**Glutamine sensor pib2 (pib2) in Schizosaccharomyces pombe**

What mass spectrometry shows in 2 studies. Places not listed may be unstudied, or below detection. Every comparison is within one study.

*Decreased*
- phosphate-free medium for 4 h vs before starvation, in Schizosaccharomyces pombe whole-cell lysates: 1.5x
- phosphate-free medium for 8 h vs before starvation, in Schizosaccharomyces pombe whole-cell lysates: 1.4x
- phosphate-free medium for 12 h vs before starvation, in Schizosaccharomyces pombe whole-cell lysates: 1.7x
- phosphate-free medium for 24 h vs before starvation, in Schizosaccharomyces pombe whole-cell lysates: 1.7x
- phosphate starvation for 12 h vs phosphate-replete medium, in culture medium of Schizosaccharomyces pombe cells grown in defined synthetic medium for 12 h: 2x (n=3)